**Nucleolar protein 16 (nop16), Schizosaccharomyces pombe**

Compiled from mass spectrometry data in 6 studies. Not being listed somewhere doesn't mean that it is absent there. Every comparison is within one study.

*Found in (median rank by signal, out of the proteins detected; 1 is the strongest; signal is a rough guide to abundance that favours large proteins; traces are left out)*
• cultured cells  #1500 of 2400 (3 studies, 1400 to 1600)

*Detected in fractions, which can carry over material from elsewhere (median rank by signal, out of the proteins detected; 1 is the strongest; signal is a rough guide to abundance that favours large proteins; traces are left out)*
• cultured cells, culture medium  #620 of 2800 (1 study)

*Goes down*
• Schizosaccharomyces pombe whole-cell lysates | phosphate-free medium for 4 h vs before starvation | 1.9x
• Schizosaccharomyces pombe whole-cell lysates | phosphate-free medium for 8 h vs before starvation | 3x
• Schizosaccharomyces pombe whole-cell lysates | phosphate-free medium for 12 h vs before starvation | 3.3x
• Schizosaccharomyces pombe whole-cell lysates | phosphate-free medium for 24 h vs before starvation | 3.7x
• culture medium of Schizosaccharomyces pombe cells grown in defined synthetic medium for 12 h | phosphate starvation for 12 h vs phosphate-replete medium | 2.4x (n=3)

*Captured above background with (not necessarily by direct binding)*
• Protein A pull-downs from Schizosaccharomyces pombe cells | Bin3-Protein A pull-down vs untagged control pull-down | quantified only in Bin3 bait (n=2)